Proteome of Cas9-only control clones of a human prostate cancer cell line [1-330 of 1981]

These are single-cell clones of a human prostate cancer cell line that were transduced with a CRISPR-Cas9 vector but no guide RNA. They served as controls for METTL1 knockout clones. METTL1 is the methyltransferase that places N7-methylguanosine (m7G) on transfer RNAs. The proteins come from whole-cell extracts.

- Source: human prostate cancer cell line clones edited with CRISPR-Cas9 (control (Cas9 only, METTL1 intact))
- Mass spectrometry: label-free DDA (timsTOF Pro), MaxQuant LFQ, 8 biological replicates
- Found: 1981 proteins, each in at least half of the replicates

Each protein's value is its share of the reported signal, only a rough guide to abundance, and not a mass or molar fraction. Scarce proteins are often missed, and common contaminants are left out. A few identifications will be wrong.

Polyubiquitin-C (UBC/UBB/RPS27A) [P0CG48]: 29000 ppm; Histone H2A type 1-J (H2AC14/H2AC12/H2AJ/…) [Q99878]: 20000 ppm; Elongation factor 1-alpha 1 (EEF1A1/EEF1A1P5) [P68104]: 8900 ppm; Heat shock cognate 71 kDa protein (HSPA8) [P11142]: 8900 ppm; Glyceraldehyde-3-phosphate dehydrogenase (GAPDH) [P04406]: 8700 ppm; Actin, cytoplasmic 1 (ACTB) [P60709]: 8500 ppm; Annexin A2 (ANXA2/ANXA2P2) [P07355]: 8500 ppm; Alpha-enolase (ENO1) [P06733]: 8000 ppm; Histone H4 (H4C1) [P62805]: 7600 ppm; Histone H3.2 (H3C15) [Q71DI3]: 7400 ppm.
Pyruvate kinase PKM (PKM) [P14618]: 7200 ppm; Phosphoglycerate kinase 1 (PGK1) [P00558]: 7000 ppm; Histone H1.3 (H1-3) [P16402]: 6900 ppm; ADP-ribosylation factor 3 (ARF3/ARF1/ARF5) [P61204]: 6700 ppm; Elongation factor 1-beta (EEF1B2) [P24534]: 6700 ppm; Heat shock protein HSP 90-alpha (HSP90AA1) [P07900]: 6400 ppm; Heterogeneous nuclear ribonucleoproteins C1/C2 (HNRNPC/HNRNPCL4/HNRNPCL1/…) [P07910]: 6300 ppm; 60 kDa heat shock protein, mitochondrial (HSPD1) [P10809]: 6200 ppm; Vimentin (VIM) [P08670]: 5300 ppm; Large ribosomal subunit protein eL8 (RPL7A) [P62424]: 4900 ppm.
Tubulin beta-4B chain (TUBB4B) [P68371]: 4900 ppm; ATP synthase F(1) complex subunit beta, mitochondrial (ATP5F1B) [P06576]: 4600 ppm; Tubulin alpha-1C chain (TUBA1C) [Q9BQE3]: 4200 ppm; Poly(rC)-binding protein 2 (PCBP2) [Q15366]: 4000 ppm; Polyadenylate-binding protein 1 (PABPC1) [P11940]: 4000 ppm; Ubiquitin carboxyl-terminal hydrolase 5 (USP5) [P45974]: 3900 ppm; Heterogeneous nuclear ribonucleoprotein A1 (HNRNPA1/HNRNPA1L2) [P09651]: 3900 ppm; Heat shock protein HSP 90-beta (HSP90AB1) [P08238]: 3800 ppm; Coiled-coil-helix-coiled-coil-helix domain-containing protein 2 (CHCHD2/CHCHD2P9) [Q9Y6H1]: 3700 ppm; V-type proton ATPase subunit S1 (ATP6AP1) [Q15904]: 3700 ppm.
Enhancer of rudimentary homolog (ERH) [P84090]: 3600 ppm; Heat shock 70 kDa protein 1B (HSPA1B/HSPA1A) [P0DMV9]: 3600 ppm; BTB/POZ domain-containing protein KCTD5 (KCTD5) [Q9NXV2]: 3500 ppm; Heterogeneous nuclear ribonucleoproteins A2/B1 (HNRNPA2B1) [P22626]: 3500 ppm; Protein Red (IK) [Q13123]: 3500 ppm; T-complex protein 1 subunit theta (CCT8) [P50990]: 3400 ppm; Poly(rC)-binding protein 1 (PCBP1) [Q15365]: 3300 ppm; Y-box-binding protein 1 (YBX1) [P67809]: 3200 ppm; Nascent polypeptide-associated complex subunit alpha, muscle-specific form (NACA) [E9PAV3]: 3200 ppm; Peroxiredoxin-6 (PRDX6) [P30041]: 3100 ppm.
14-3-3 protein zeta/delta (YWHAZ) [P63104]: 3100 ppm; Tubulin beta chain (TUBB) [P07437]: 3000 ppm; Heterogeneous nuclear ribonucleoprotein U (HNRNPU) [Q00839]: 2900 ppm; Histone H2B type 1-L (H2BC13/H2BC14/H2BC15/…) [Q99880]: 2800 ppm; Zyxin (ZYX) [Q15942]: 2800 ppm; Tropomyosin alpha-3 chain (TPM3) [P06753]: 2800 ppm; Stathmin (STMN1) [P16949]: 2800 ppm; Heterogeneous nuclear ribonucleoprotein K (HNRNPK) [P61978]: 2700 ppm; Transcription intermediary factor 1-beta (TRIM28) [Q13263]: 2600 ppm; Small ribosomal subunit protein uS3 (RPS3) [P23396]: 2500 ppm.
KH domain-containing, RNA-binding, signal transduction-associated protein 1 (KHDRBS1) [Q07666]: 2500 ppm; Heat shock 70 kDa protein 6 (HSPA6) [P17066]: 2500 ppm; Large ribosomal subunit protein uL29 (RPL35) [P42766]: 2400 ppm; Stress-induced-phosphoprotein 1 (STIP1) [P31948]: 2400 ppm; Rap guanine nucleotide exchange factor 1 (RAPGEF1) [Q13905]: 2400 ppm; Profilin-1 (PFN1) [P07737]: 2400 ppm; Annexin A7 (ANXA7) [P20073]: 2400 ppm; Keratin, type I cytoskeletal 18 (KRT18) [P05783]: 2300 ppm; Elongation factor 2 (EEF2) [P13639]: 2300 ppm; Prelamin-A/C (LMNA) [P02545]: 2300 ppm.
Probable ATP-dependent RNA helicase DDX5 (DDX5) [P17844]: 2300 ppm; Elongation factor 1-delta (EEF1D) [P29692]: 2200 ppm; Elongation factor 1-gamma (EEF1G) [P26641]: 2200 ppm; Heterogeneous nuclear ribonucleoprotein M (HNRNPM) [P52272]: 2200 ppm; Superoxide dismutase [Cu-Zn] (SOD1) [P00441]: 2200 ppm; Nucleophosmin (NPM1) [P06748]: 2200 ppm; Small ribosomal subunit protein RACK1 (RACK1) [P63244]: 2200 ppm; Vinculin (VCL) [P18206]: 2200 ppm; Perilipin-3 (PLIN3) [O60664]: 2200 ppm; Stress-70 protein, mitochondrial (HSPA9) [P38646]: 2200 ppm.
Protein disulfide-isomerase (P4HB) [P07237]: 2200 ppm; Transgelin-2 (TAGLN2) [P37802]: 2100 ppm; Peptidyl-prolyl cis-trans isomerase A (PPIA) [P62937]: 2100 ppm; L-lactate dehydrogenase A chain (LDHA) [P00338]: 2100 ppm; Small ribosomal subunit protein uS2 (RPSA) [P08865]: 2100 ppm; DnaJ homolog subfamily A member 1 (DNAJA1) [P31689]: 2000 ppm; Fructose-bisphosphate aldolase A (ALDOA) [P04075]: 2000 ppm; Non-POU domain-containing octamer-binding protein (NONO) [Q15233]: 2000 ppm; Prohibitin 1 (PHB1) [P35232]: 2000 ppm; Large ribosomal subunit protein eL14 (RPL14) [P50914]: 2000 ppm.
Far upstream element-binding protein 2 (KHSRP) [Q92945]: 1900 ppm; Plectin (PLEC) [Q15149]: 1900 ppm; Serine/arginine-rich splicing factor 7 (SRSF7) [Q16629]: 1900 ppm; Heterogeneous nuclear ribonucleoprotein D0 (HNRNPD) [Q14103]: 1900 ppm; Heterogeneous nuclear ribonucleoprotein H (HNRNPH1) [P31943]: 1900 ppm; Splicing factor, proline- and glutamine-rich (SFPQ) [P23246]: 1900 ppm; Cytochrome c oxidase subunit 5B, mitochondrial (COX5B) [P10606]: 1900 ppm; Splicing factor 3B subunit 2 (SF3B2) [Q13435]: 1800 ppm; Large ribosomal subunit protein eL22 (RPL22) [P35268]: 1800 ppm; Poly(U)-binding-splicing factor PUF60 (PUF60) [Q9UHX1]: 1800 ppm.
Caprin-1 (CAPRIN1) [Q14444]: 1800 ppm; Fatty acid-binding protein 5 (FABP5) [Q01469]: 1800 ppm; CCHC-type zinc finger nucleic acid binding protein (CNBP) [P62633]: 1700 ppm; Serine/arginine-rich splicing factor 2 (SRSF2/SRSF8) [Q01130]: 1700 ppm; Lamina-associated polypeptide 2, isoform alpha (TMPO) [P42166]: 1700 ppm; Transitional endoplasmic reticulum ATPase (VCP) [P55072]: 1700 ppm; Interleukin enhancer-binding factor 2 (ILF2) [Q12905]: 1700 ppm; Protein PRRC2C (PRRC2C) [Q9Y520]: 1700 ppm; High mobility group protein B1 (HMGB1/HMGB1P1) [P09429]: 1700 ppm; Cold shock domain-containing protein E1 (CSDE1) [O75534]: 1700 ppm.
Ribosome-binding protein 1 (RRBP1) [Q9P2E9]: 1700 ppm; Leucine-rich repeat-containing protein 59 (LRRC59) [Q96AG4]: 1600 ppm; PDZ and LIM domain protein 1 (PDLIM1) [O00151]: 1600 ppm; L-lactate dehydrogenase B chain (LDHB) [P07195]: 1600 ppm; Large ribosomal subunit protein eL13 (RPL13) [P26373]: 1600 ppm; Importin subunit beta-1 (KPNB1) [Q14974]: 1600 ppm; Annexin A1 (ANXA1) [P04083]: 1600 ppm; Filamin-A (FLNA) [P21333]: 1600 ppm; Tubulin beta-8 chain (TUBB8) [Q3ZCM7]: 1600 ppm; Actin, alpha skeletal muscle (ACTA1/ACTC1/ACTG2/…) [P68133]: 1600 ppm.
T-complex protein 1 subunit beta (CCT2) [P78371]: 1600 ppm; Heat shock protein beta-1 (HSPB1) [P04792]: 1600 ppm; Small ribosomal subunit protein eS6 (RPS6) [P62753]: 1600 ppm; Calmodulin-3 (CALM3/CALM2/CALM1) [P0DP25]: 1500 ppm; Keratin, type I cytoskeletal 19 (KRT19) [P08727]: 1500 ppm; Moesin (MSN) [P26038]: 1500 ppm; Mitochondrial import inner membrane translocase subunit Tim13 (TIMM13) [Q9Y5L4]: 1500 ppm; Proteasome activator complex subunit 1 (PSME1) [Q06323]: 1500 ppm; Neuroblast differentiation-associated protein AHNAK (AHNAK) [Q09666]: 1500 ppm; Endoplasmin (HSP90B1) [P14625]: 1500 ppm.
T-complex protein 1 subunit gamma (CCT3) [P49368]: 1500 ppm; Splicing factor U2AF 65 kDa subunit (U2AF2) [P26368]: 1500 ppm; T-complex protein 1 subunit delta (CCT4) [P50991]: 1500 ppm; Thioredoxin reductase 1, cytoplasmic (TXNRD1) [Q16881]: 1500 ppm; Peptidyl-prolyl cis-trans isomerase FKBP1A (FKBP1A) [P62942]: 1500 ppm; Polyadenylate-binding protein 2 (PABPN1) [Q86U42]: 1500 ppm; Cofilin-1 (CFL1) [P23528]: 1400 ppm; Fructose-bisphosphate aldolase C (ALDOC) [P09972]: 1400 ppm; A-kinase anchor protein 9 (AKAP9) [Q99996]: 1400 ppm, found in 7 of 8; CD59 glycoprotein (CD59) [P13987]: 1400 ppm.
Heterogeneous nuclear ribonucleoprotein A3 (HNRNPA3) [P51991]: 1400 ppm; RNA-binding motif protein, X chromosome (RBMX/RBMXL1) [P38159]: 1400 ppm; Fascin (FSCN1) [Q16658]: 1400 ppm; Protein disulfide-isomerase A3 (PDIA3) [P30101]: 1400 ppm; Annexin A11 (ANXA11) [P50995]: 1400 ppm; Heterogeneous nuclear ribonucleoprotein R (HNRNPR) [O43390]: 1400 ppm; HLA class I histocompatibility antigen, A alpha chain (HLA-A) [P04439]: 1400 ppm; Large ribosomal subunit protein P2 (RPLP2) [P05387]: 1400 ppm; Progranulin (GRN) [P28799]: 1400 ppm; Endoplasmic reticulum chaperone BiP (HSPA5) [P11021]: 1400 ppm.
Peroxiredoxin-1 (PRDX1) [Q06830]: 1300 ppm; Mitochondrial import receptor subunit TOM70 (TOMM70) [O94826]: 1300 ppm; Transferrin receptor protein 1 (TFRC) [P02786]: 1300 ppm; Phosphoribosylformylglycinamidine synthase (PFAS) [O15067]: 1300 ppm; Small ubiquitin-related modifier 2 (SUMO2/SUMO4/SUMO3) [P61956]: 1300 ppm; Nucleosome assembly protein 1-like 1 (NAP1L1) [P55209]: 1300 ppm; UV excision repair protein RAD23 homolog B (RAD23B) [P54727]: 1300 ppm; Far upstream element-binding protein 1 (FUBP1) [Q96AE4]: 1300 ppm; Importin subunit alpha-1 (KPNA2) [P52292]: 1300 ppm; Triosephosphate isomerase (TPI1) [P60174]: 1300 ppm.
Macrophage migration inhibitory factor (MIF) [P14174]: 1300 ppm; 14-3-3 protein sigma (SFN) [P31947]: 1300 ppm; Heterogeneous nuclear ribonucleoprotein A/B (HNRNPAB) [Q99729]: 1300 ppm; WW domain-containing transcription regulator protein 1 (WWTR1) [Q9GZV5]: 1300 ppm; Zinc finger protein 503 (ZNF503) [Q96F45]: 1300 ppm; CD44 antigen (CD44) [P16070]: 1300 ppm; Large ribosomal subunit protein uL2 (RPL8) [P62917]: 1200 ppm; Junction plakoglobin (JUP) [P14923]: 1200 ppm; Nucleolin (NCL) [P19338]: 1200 ppm; Eukaryotic translation initiation factor 3 subunit G (EIF3G) [O75821]: 1200 ppm.
CCN family member 1 (CCN1) [O00622]: 1200 ppm; Protein SET (SET/SETSIP) [Q01105]: 1200 ppm; Filamin-B (FLNB) [O75369]: 1200 ppm; DNA replication licensing factor MCM6 (MCM6) [Q14566]: 1200 ppm; Large ribosomal subunit protein uL30 (RPL7) [P18124]: 1200 ppm; 10 kDa heat shock protein, mitochondrial (HSPE1) [P61604]: 1200 ppm; Heterogeneous nuclear ribonucleoprotein D-like (HNRNPDL) [O14979]: 1200 ppm; Proliferation-associated protein 2G4 (PA2G4) [Q9UQ80]: 1200 ppm; Ubiquitin-like modifier-activating enzyme 1 (UBA1) [P22314]: 1200 ppm; Anterior gradient protein 2 homolog (AGR2) [O95994]: 1200 ppm.
Myosin-9 (MYH9) [P35579]: 1200 ppm; Tubulin alpha-1B chain (TUBA1B) [P68363]: 1200 ppm; SERPINE1 mRNA-binding protein 1 (SERBP1) [Q8NC51]: 1200 ppm; Nucleoside diphosphate kinase A (NME1) [P15531]: 1200 ppm; Annexin A5 (ANXA5) [P08758]: 1200 ppm; Ras-related protein Rab-7a (RAB7A) [P51149]: 1200 ppm; GTP-binding nuclear protein Ran (RAN) [P62826]: 1200 ppm; Sequestosome-1 (SQSTM1) [Q13501]: 1100 ppm; Large ribosomal subunit protein uL10 (RPLP0/RPLP0P6) [P05388]: 1100 ppm; ATP synthase F(1) complex subunit alpha, mitochondrial (ATP5F1A) [P25705]: 1100 ppm.
Malate dehydrogenase, mitochondrial (MDH2) [P40926]: 1100 ppm; Calnexin (CANX) [P27824]: 1100 ppm; Polypyrimidine tract-binding protein 1 (PTBP1) [P26599]: 1100 ppm; Methionine aminopeptidase 2 (METAP2) [P50579]: 1100 ppm; Melanoma-associated antigen D1 (MAGED1) [Q9Y5V3]: 1100 ppm; Inner centromere protein (INCENP) [Q9NQS7]: 1100 ppm; Histone-binding protein RBBP4 (RBBP4) [Q09028]: 1100 ppm; Dynactin subunit 2 (DCTN2) [Q13561]: 1100 ppm; Alpha-actinin-4 (ACTN4) [O43707]: 1100 ppm; Small ribosomal subunit protein eS4, X isoform (RPS4X) [P62701]: 1100 ppm.
Testin (TES) [Q9UGI8]: 1100 ppm; Mucin-5B (MUC5B) [Q9HC84]: 1100 ppm; Small ribosomal subunit protein mS37 (CHCHD1) [Q96BP2]: 1100 ppm; Small ribosomal subunit protein eS17 (RPS17) [P08708]: 1100 ppm; Protein tyrosine phosphatase type IVA 2 (PTP4A2/PTP4A1) [Q12974]: 1100 ppm; Large ribosomal subunit protein eL18 (RPL18) [Q07020]: 1100 ppm; Axin interactor, dorsalization-associated protein (AIDA) [Q96BJ3]: 1100 ppm; Thioredoxin (TXN) [P10599]: 1100 ppm; Prosaposin (PSAP) [P07602]: 1100 ppm; Large ribosomal subunit protein eL31 (RPL31) [P62899]: 1100 ppm.
RNA-binding protein FUS (FUS) [P35637]: 1000 ppm; Serine/threonine-protein phosphatase 2A 65 kDa regulatory subunit A alpha isoform (PPP2R1A) [P30153]: 1000 ppm; Splicing factor 1 (SF1) [Q15637]: 1000 ppm; Prostate-associated microseminoprotein (MSMP) [Q1L6U9]: 1000 ppm; Succinate dehydrogenase [ubiquinone] iron-sulfur subunit, mitochondrial (SDHB) [P21912]: 1000 ppm, found in 7 of 8; CD320 antigen (CD320) [Q9NPF0]: 1000 ppm; Protein enabled homolog (ENAH) [Q8N8S7]: 1000 ppm; Splicing factor 3B subunit 1 (SF3B1) [O75533]: 1000 ppm; Serine/arginine-rich splicing factor 3 (SRSF3) [P84103]: 1000 ppm; Cathepsin D (CTSD) [P07339]: 1000 ppm.
Thyroid receptor-interacting protein 11 (TRIP11) [Q15643]: 1000 ppm; Metalloproteinase inhibitor 1 (TIMP1) [P01033]: 1000 ppm; Ubiquitin carboxyl-terminal hydrolase 14 (USP14) [P54578]: 990 ppm; Importin-5 (IPO5) [O00410]: 990 ppm; Ubiquitin-associated protein 2-like (UBAP2L) [Q14157]: 980 ppm; Nucleolar RNA helicase 2 (DDX21) [Q9NR30]: 980 ppm; Complement decay-accelerating factor (CD55) [P08174]: 960 ppm; Clathrin heavy chain 1 (CLTC) [Q00610]: 960 ppm; ATP-dependent RNA helicase SUPV3L1, mitochondrial (SUPV3L1) [Q8IYB8]: 950 ppm, found in 6 of 8; CCN family member 2 (CCN2) [P29279]: 940 ppm.
Galectin-1 (LGALS1) [P09382]: 940 ppm; Desmoplakin (DSP) [P15924]: 930 ppm; Proteasome subunit beta type-4 (PSMB4) [P28070]: 930 ppm; Calreticulin (CALR) [P27797]: 930 ppm; Eukaryotic initiation factor 4A-I (EIF4A1/EIF4A2) [P60842]: 930 ppm; Hsc70-interacting protein (ST13/ST13P4/ST13P5) [P50502]: 920 ppm; Myosin light polypeptide 6 (MYL6) [P60660]: 920 ppm; Prefoldin subunit 2 (PFDN2) [Q9UHV9]: 920 ppm; Plastin-3 (PLS3) [P13797]: 920 ppm; DNA repair nuclease/redox regulator APEX1 (APEX1) [P27695]: 900 ppm.
Plakophilin-1 (PKP1) [Q13835]: 900 ppm; DNA replication licensing factor MCM3 (MCM3) [P25205]: 900 ppm; Heat shock 70 kDa protein 4 (HSPA4) [P34932]: 890 ppm; Ras-related protein Rab-11B (RAB11B/RAB11A) [Q15907]: 890 ppm; Prostaglandin E synthase 3 (PTGES3) [Q15185]: 890 ppm; Eukaryotic translation initiation factor 3 subunit C (EIF3C/EIF3CL) [Q99613]: 880 ppm; Serine/arginine-rich splicing factor 6 (SRSF6/SRSF4) [Q13247]: 880 ppm; Septin-9 (SEPTIN9) [Q9UHD8]: 880 ppm; Serine/arginine-rich splicing factor 9 (SRSF9) [Q13242]: 880 ppm; Hippocalcin-like protein 1 (HPCAL1) [P37235]: 870 ppm.
Leukotriene A-4 hydrolase (LTA4H) [P09960]: 870 ppm; D-3-phosphoglycerate dehydrogenase (PHGDH) [O43175]: 870 ppm; Protein disulfide-isomerase A6 (PDIA6) [Q15084]: 870 ppm; Large ribosomal subunit protein uL5 (RPL11) [P62913]: 860 ppm; Tumor protein D54 (TPD52L2) [O43399]: 860 ppm; U1 small nuclear ribonucleoprotein 70 kDa (SNRNP70) [P08621]: 860 ppm; Aspartate aminotransferase, mitochondrial (GOT2) [P00505]: 860 ppm; Transcription factor BTF3 (BTF3) [P20290]: 850 ppm; Nestin (NES) [P48681]: 850 ppm; Eukaryotic translation initiation factor 3 subunit H (EIF3H) [O15372]: 850 ppm.
Protein transport protein Sec24C (SEC24C) [P53992]: 850 ppm; Interleukin enhancer-binding factor 3 (ILF3) [Q12906]: 840 ppm; PDZ and LIM domain protein 5 (PDLIM5) [Q96HC4]: 830 ppm; Integrin beta-1 (ITGB1) [P05556]: 830 ppm; Serine hydroxymethyltransferase, mitochondrial (SHMT2) [P34897]: 830 ppm; Thymidine kinase, cytosolic (TK1) [P04183]: 830 ppm; Glucosidase 2 subunit beta (PRKCSH) [P14314]: 820 ppm; 26S proteasome non-ATPase regulatory subunit 7 (PSMD7) [P51665]: 820 ppm; Muscleblind-like protein 1 (MBNL1/MBNL2) [Q9NR56]: 820 ppm; Lysozyme C (LYZ) [P61626]: 820 ppm.
Vesicle-associated membrane protein-associated protein B/C (VAPB) [O95292]: 820 ppm; Coiled-coil domain-containing protein 86 (CCDC86) [Q9H6F5]: 810 ppm; DnaJ homolog subfamily A member 2 (DNAJA2) [O60884]: 810 ppm; Centromere protein F (CENPF) [P49454]: 810 ppm, found in 7 of 8; Protein SON (SON) [P18583]: 810 ppm; T-complex protein 1 subunit eta (CCT7) [Q99832]: 810 ppm; RNA-binding protein 12 (RBM12) [Q9NTZ6]: 800 ppm; ATP-dependent RNA helicase A (DHX9) [Q08211]: 800 ppm; Heat shock protein 105 kDa (HSPH1) [Q92598]: 790 ppm; V-type proton ATPase subunit G 1 (ATP6V1G1) [O75348]: 790 ppm.
Ras GTPase-activating protein-binding protein 1 (G3BP1) [Q13283]: 790 ppm; Hsp90 co-chaperone Cdc37 (CDC37) [Q16543]: 790 ppm; Calcium homeostasis endoplasmic reticulum protein (CHERP) [Q8IWX8]: 780 ppm; Exportin-2 (CSE1L) [P55060]: 780 ppm; tRNA (guanine(26)-N(2))-dimethyltransferase (TRMT1) [Q9NXH9]: 780 ppm; Microtubule-associated protein 4 (MAP4) [P27816]: 770 ppm; 14-3-3 protein beta/alpha (YWHAB) [P31946]: 770 ppm; Large ribosomal subunit protein P1 (RPLP1) [P05386]: 770 ppm, found in 7 of 8; 14-3-3 protein epsilon (YWHAE) [P62258]: 770 ppm; Splicing factor 3A subunit 1 (SF3A1) [Q15459]: 760 ppm.
Large ribosomal subunit protein uL18 (RPL5) [P46777]: 760 ppm; E3 ubiquitin-protein ligase BRE1A (RNF20) [Q5VTR2]: 760 ppm; DNA-directed RNA polymerases I, II, and III subunit RPABC1 (POLR2E) [P19388]: 760 ppm; Large ribosomal subunit protein eL6 (RPL6) [Q02878]: 760 ppm; Large ribosomal subunit protein eL32 (RPL32) [P62910]: 760 ppm; Fos-related antigen 1 (FOSL1) [P15407]: 750 ppm; Small ribosomal subunit protein eS8 (RPS8) [P62241]: 750 ppm; 26S proteasome non-ATPase regulatory subunit 9 (PSMD9) [O00233]: 740 ppm; Ras-related protein Rab-6A (RAB6A/RAB6B) [P20340]: 740 ppm; Drebrin (DBN1) [Q16643]: 740 ppm.
Ribosome biogenesis protein BOP1 (BOP1) [Q14137]: 730 ppm; Threonine--tRNA ligase 1, cytoplasmic (TARS1) [P26639]: 730 ppm; Cell division cycle and apoptosis regulator protein 1 (CCAR1) [Q8IX12]: 730 ppm; cAMP-dependent protein kinase type I-alpha regulatory subunit (PRKAR1A) [P10644]: 730 ppm; ATP-dependent RNA helicase DDX3X (DDX3X/DDX3Y) [O00571]: 720 ppm; Basigin (BSG) [P35613]: 720 ppm; Asparagine--tRNA ligase, cytoplasmic (NARS1) [O43776]: 720 ppm; Synaptic vesicle membrane protein VAT-1 homolog (VAT1) [Q99536]: 720 ppm; Ras GTPase-activating-like protein IQGAP1 (IQGAP1) [P46940]: 720 ppm; mRNA decay activator protein ZFP36L2 (ZFP36L2) [P47974]: 720 ppm.
Eukaryotic translation initiation factor 3 subunit J (EIF3J) [O75822]: 700 ppm; Targeting protein for Xklp2 (TPX2) [Q9ULW0]: 700 ppm; Small ribosomal subunit protein eS25 (RPS25) [P62851]: 700 ppm; Large ribosomal subunit protein eL19 (RPL19) [P84098]: 700 ppm; Structural maintenance of chromosomes protein 1A (SMC1A) [Q14683]: 700 ppm; Ubiquitin-like protein ISG15 (ISG15) [P05161]: 690 ppm; X-ray repair cross-complementing protein 6 (XRCC6) [P12956]: 690 ppm; WD repeat-containing protein 1 (WDR1) [O75083]: 690 ppm; Microtubule-associated protein 1B (MAP1B) [P46821]: 690 ppm; ATPase family AAA domain-containing protein 3B (ATAD3B) [Q5T9A4]: 690 ppm.
Microtubule-associated protein RP/EB family member 1 (MAPRE1) [Q15691]: 690 ppm; C-1-tetrahydrofolate synthase, cytoplasmic (MTHFD1) [P11586]: 690 ppm; Obg-like ATPase 1 (OLA1) [Q9NTK5]: 690 ppm; Proteasome subunit alpha type-2 (PSMA2) [P25787]: 690 ppm; Double-stranded RNA-specific adenosine deaminase (ADAR) [P55265]: 690 ppm; Prohibitin-2 (PHB2) [Q99623]: 680 ppm; SCAN domain-containing protein 1 (SCAND1) [P57086]: 680 ppm; Ras-related protein Rab-1A (RAB1A/RAB1B) [P62820]: 680 ppm; 14-3-3 protein theta (YWHAQ) [P27348]: 680 ppm; NADH dehydrogenase [ubiquinone] 1 beta subcomplex subunit 9 (NDUFB9) [Q9Y6M9]: 680 ppm.
Ubiquitin-conjugating enzyme E2 C (UBE2C) [O00762]: 670 ppm; Aurora kinase A (AURKA) [O14965]: 670 ppm; RNA-binding protein 14 (RBM14) [Q96PK6]: 670 ppm; Dickkopf-related protein 1 (DKK1) [O94907]: 670 ppm; ELAV-like protein 1 (ELAVL1) [Q15717]: 670 ppm; Peptidyl-prolyl cis-trans isomerase FKBP4 (FKBP4) [Q02790]: 670 ppm; NADH dehydrogenase [ubiquinone] flavoprotein 2, mitochondrial (NDUFV2) [P19404]: 670 ppm; Cell growth-regulating nucleolar protein (LYAR) [Q9NX58]: 670 ppm; Polyadenylate-binding protein 4 (PABPC4) [Q13310]: 660 ppm; Citrate synthase, mitochondrial (CS) [O75390]: 660 ppm.

Abundant housekeeping proteins lead the list: ubiquitin, core histones, translation elongation factors, chaperones of the HSP70 and HSP90 families, and glycolytic enzymes such as GAPDH, enolase, pyruvate kinase and phosphoglycerate kinase. Heterogeneous nuclear ribonucleoproteins and vimentin are also prominent. Vimentin fits the mesenchymal-like character of many prostate cancer lines.